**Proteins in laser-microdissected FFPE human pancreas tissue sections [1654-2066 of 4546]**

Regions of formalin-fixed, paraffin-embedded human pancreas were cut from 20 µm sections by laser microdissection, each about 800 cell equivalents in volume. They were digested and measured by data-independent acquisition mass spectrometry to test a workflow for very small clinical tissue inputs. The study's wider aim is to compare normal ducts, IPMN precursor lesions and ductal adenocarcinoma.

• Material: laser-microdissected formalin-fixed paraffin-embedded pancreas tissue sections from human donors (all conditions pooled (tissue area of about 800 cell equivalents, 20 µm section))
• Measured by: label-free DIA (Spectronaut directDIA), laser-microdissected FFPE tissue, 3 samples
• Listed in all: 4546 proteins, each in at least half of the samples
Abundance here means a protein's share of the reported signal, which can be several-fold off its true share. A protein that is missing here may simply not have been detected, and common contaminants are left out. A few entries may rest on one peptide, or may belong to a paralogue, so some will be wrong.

Gene	Amount (%)
NUP50	0.013
SELENOM	0.013
MVB12A	0.013
PRKAG1	0.013
RTRAF	0.013
SELENOF	0.013
DBI	0.013
SCRN1	0.013
PARVA	0.012
CCT7	0.012
SSH3	0.012
IRF2BP2	0.012
IDE	0.012
RETSAT	0.012
NAE1	0.012
SPINK1	0.012
SRP54	0.012
VPS4A	0.012
FBXO2	0.012
DUSP23	0.012
SUOX	0.012
SEPSECS	0.012
TAGLN	0.012
ETHE1	0.012
KCTD12	0.012
ATXN2L	0.012
DBR1	0.012
CPSF6	0.012
INTS8	0.012
GTPBP4	0.012
AGL	0.012
BRK1	0.012
SLC25A4	0.012
EMC3	0.012
NDUFB9	0.012
PRKRA	0.012
IGF2R	0.012
COPS2	0.012
EMC1	0.012
HEXIM1	0.012
PYCR3	0.012
NQO2	0.012
PFDN6	0.012
DIP2A	0.012
PSME3	0.012
GOSR1	0.012
UBLCP1	0.012
TMEM167A	0.012
SLC27A3	0.012
TPRKB	0.012
MTREX	0.012
GOPC	0.012
PTPN23	0.012
ODR4	0.012
SURF6	0.012
PSMD1	0.012
ADSL	0.012
SNX12	0.012
SERPING1	0.012
EIF5B	0.012
FEN1	0.012
EIF3J	0.012
SHTN1	0.012
RPS26	0.012
GSK3B	0.012
PSMB7	0.012
VDAC1	0.012
CWC15	0.012
PNO1	0.012
PPM1B	0.012
FAM114A2	0.012
PLIN1	0.012
TMEM11	0.012
SAFB2	0.012
FARP1	0.012
LAGE3	0.012
NUDT21	0.012
PSMA5	0.012
CDC42EP1	0.012
OAT	0.012
RAD23A	0.012
FGG	0.012
ATP6AP1	0.012
COPS3	0.012
GMPS	0.012
GORASP2	0.012
IGBP1	0.012
SIDT2	0.012
SNX6	0.012
SNX1	0.012
STXBP3	0.012
ANXA9	0.012
CA1	0.012
DOCK7	0.012
EIF2AK2	0.012
NMNAT1	0.012
NOP2	0.012
UBE2J1	0.012
VPS13C	0.012
EIF2B3	0.012
SH3GL1	0.012
TMEM65	0.012
BTF3	0.012
INTS11	0.012
RAB5A	0.012
MAGOH	0.012
ABCC6	0.012
ARFGEF2	0.012
IST1	0.012
HMGCL	0.012
VKORC1L1	0.012
MAP2K3	0.012
MAP7	0.012
PARP12	0.012
SAR1B	0.012
CALD1	0.012
DENND10P1/DENND10	0.012
CD47	0.012
MTHFD2	0.012
GSPT1	0.012
FMO3	0.012
LPP	0.012
CSNK1A1	0.012
TBC1D8B	0.012
CDC5L	0.012
ALDH1L1	0.012
LSM4	0.012
DPT	0.012
KCTD1	0.012
WIPF2	0.012
EPS15	0.012
COX6B1	0.012
QKI	0.012
WDR13	0.012
PDXP	0.012
GNE	0.012
TXNL1	0.012
MRPS23	0.012
SPATA20	0.012
CTPS2	0.012
RPLP1	0.012
COL4A1	0.012
SLC25A1	0.012
NUP160	0.012
PRPSAP2	0.012
KANK2	0.012
U2SURP	0.012
COG5	0.012
PLEKHA6	0.012
DTHD1	0.012
AP3S1	0.012
NUDT9	0.012
MRPS6	0.012
LSP1	0.012
CHD4	0.012
RAP1GAP2	0.012
RAD21	0.012
TNS2	0.011
MMUT	0.011
GDE1	0.011
VCPIP1	0.011
PPME1	0.011
USO1	0.011
NOP16	0.011
ERMP1	0.011
HIP1R	0.011
NFIC	0.011
PM20D2	0.011
RUVBL1	0.011
VCAN	0.011
COPS5	0.011
NDUFAF4	0.011
SKIC8	0.011
RAP1A	0.011
ELP3	0.011
DEK	0.011
GARS1	0.011
SEPTIN8	0.011
PAXX	0.011
SCYL1	0.011
YBX1	0.011
NDUFAF3	0.011
WDR7	0.011
DPYD	0.011
OTULINL	0.011
MAN2B2	0.011
HEBP1	0.011
TJP1	0.011
DCUN1D4/DCUN1D5	0.011
QPRT	0.011
SPON1	0.011
SPTBN2	0.011
BCL2L1	0.011
CRPPA	0.011
RAB3GAP2	0.011
CC2D1B	0.011
CADPS2	0.011
SBDS	0.011
LMO7	0.011
CADM4	0.011
THAP11	0.011
SNX2	0.011
PYM1	0.011
NES	0.011
SUB1	0.011
DCAF8	0.011
ABCE1	0.011
LBR	0.011
MLYCD	0.011
CES1	0.011
NDUFB8	0.011
HLA-B	0.011
MAP2	0.011
LRP1	0.011
WDR12	0.011
NPLOC4	0.011
PES1	0.011
LPCAT3	0.011
LUC7L2	0.011
SLC25A10	0.011
RDX	0.011
UNC45A	0.011
OPA3	0.011
VTI1B	0.011
GNAI2	0.011
PDHX	0.011
MIEF1	0.011
FAM136A	0.011
MMP24OS	0.011
SH3GLB2	0.011
MAGI3	0.011
SSR2	0.011
HYI	0.011
CGNL1	0.011
RAB5C	0.011
COMMD9	0.011
TARS2	0.011
WDR59	0.011
NUP205	0.011
CD59	0.011
SPR	0.011
PCYT2	0.011
PYCR2	0.011
USP12/USP46	0.011
LSM8	0.011
RAB25	0.011
KIF13B	0.011
IAH1	0.011
DDX6	0.011
ASF1B/ASF1A	0.011
THRAP3	0.011
PCNP	0.011
PLAA	0.011
ENDOD1	0.011
XPOT	0.011
AFDN	0.011
ARSL	0.011
MGAT1	0.011
CELA3B	0.011
HMGB1	0.011
PALS2	0.011
SNAP23	0.011
VPS36	0.011
ERGIC3	0.011
GDPGP1	0.011
MECP2	0.011
ST3GAL1	0.011
SHMT1	0.011
DDRGK1	0.011
PDK3	0.011
PELO	0.011
MRPL14	0.011
ECPAS	0.011
PTPA	0.011
FDX1	0.011
UPF1	0.011
CARS1	0.011
TM9SF1	0.011
NFIA	0.011
SFXN1	0.011
EMD	0.011
PTP4A2	0.011
UBXN1	0.011
SRSF3	0.011
MAOB	0.011
PODXL	0.011
DDX46	0.011
MPO	0.011
COG2	0.011
RER1	0.011
TBCC	0.011
PICALM	0.011
RNPS1	0.011
SERPINF1	0.011
ACSL3	0.011
DCTN4	0.011
HNRNPUL1	0.011
ASMTL	0.011
MRTO4	0.011
TRIOBP	0.011
SSBP1	0.011
MATN2	0.011
ASPH	0.011
EIF3D	0.01
SLC2A1	0.01
CAVIN1	0.01
CCDC22	0.01
GPX4	0.01
MTFR1L	0.01
SF3B4	0.01
CEPT1	0.01
DHX32	0.01
SURF4	0.01
FAM98C	0.01
UFC1	0.01
STRN	0.01
DCTN3	0.01
PCMT1	0.01
SYNPO	0.01
LETM1	0.01
ZNF326	0.01
MON2	0.01
ENDOG	0.01
HSCB	0.01
AP2M1	0.01
MACF1	0.01
RPL22	0.01
KSR1	0.01
ACAA1	0.01
TRIP4	0.01
SIPA1	0.01
SYVN1	0.01
FPGT	0.01
LZIC	0.01
TCEAL5/TCEAL3	0.01
AKT1	0.01
YES1	0.01
PRPS2	0.01
AMDHD2	0.01
JPT2	0.01
IPO5	0.01
ATP9B	0.01
ATP2B1	0.01
CSTF1	0.01
TMEM205	0.01
DHX36	0.01
MOB1A	0.01
NUCKS1	0.01
XRN2	0.01
NFKB1	0.01
KPNA6	0.01
HMGCS2	0.01
INTS12	0.01
NASP	0.01
FAM91A1	0.01
MRPS33	0.01
SACM1L	0.01
LARP1B	0.01
COMT	0.01
SNX27	0.01
ALDH3A2	0.01
NCKAP1	0.01
TTN	0.01
CBX5	0.01
ASL	0.01
EWSR1	0.01
ELMOD2	0.01
PI4K2B	0.01
KANK3	0.01
TGFBI	0.01
PFKM	0.01
HTRA2	0.01
EIF3H	0.01
MTHFD1L	0.01
MBLAC2	0.01
BDH1	0.01
UBR4	0.01
PRPF31	0.01
LRWD1	0.01
COG4	0.01
SH3GLB1	0.01
GNS	0.01
STEAP3	0.01
TSNAX	0.01
RAB29	0.01
EFTUD2	0.01
CFTR	0.01
HEATR1	0.01
STAT6	0.01
ISLR	0.01
CRYL1	0.01
PPP6R2	0.01
PIK3R1/PIK3R3	0.01
ARRDC1	0.01
NT5C	0.01
NUDT14	0.01
GNB2	0.01
ARHGEF1	0.01
PTGR1	0.01
GRWD1	0.01
BRCC3	0.01
OCLN	0.01
RNF14	0.01
PPM1A	0.01
GYS1	0.01
RRAGC/RRAGD	0.01
SHC1	0.01
DHRS7B	0.01
EIF1AY/EIF1AX	0.01
CHP1	0.01
PSMD7	0.01
RNASET2	0.01
GOLGB1	0.01